lytC – N-acetylmuramoyl-L-alanine amidase LytC, Bacillus subtilis

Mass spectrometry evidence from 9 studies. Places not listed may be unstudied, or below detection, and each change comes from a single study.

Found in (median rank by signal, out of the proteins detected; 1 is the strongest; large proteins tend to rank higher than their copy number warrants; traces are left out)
pellicle biofilm — no. 340 of 2500 (1 study)
cultured cells — no. 470 of 1700 (7 studies, 13 to 950)
spores and germinating cells — no. 700 of 1500 (1 study)

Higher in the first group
3% ethanol (60 min) vs untreated, in stressosome deletion strain, in Bacillus subtilis PY79 cells with clean deletion of rsbRA-rsbS and all other stressosome components: 1.6x (n=3)
3% ethanol (60 min) vs untreated, in rsbRA/rsbS stop-codon strain, in Bacillus subtilis PY79 cells with stop codons in rsbRA and rsbS and deletion of other stressosome components: 2.6x (n=3)
transition phase vs late exponential phase, wild type, in Bacillus subtilis 168 cells grown in LB: 1.5x (n=4)

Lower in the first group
75 g/L surfactin (10 min) vs untreated, in Bacillus subtilis strain 168 (KM0) cells grown in mineral salt medium: 3.3x (n=3)
20 h vs 8 h of biofilm growth, in pellicle biofilm of Bacillus subtilis NCIB 3610: 17x (n=3)
32 h vs 8 h of biofilm growth, in pellicle biofilm of Bacillus subtilis NCIB 3610: 10x (n=3)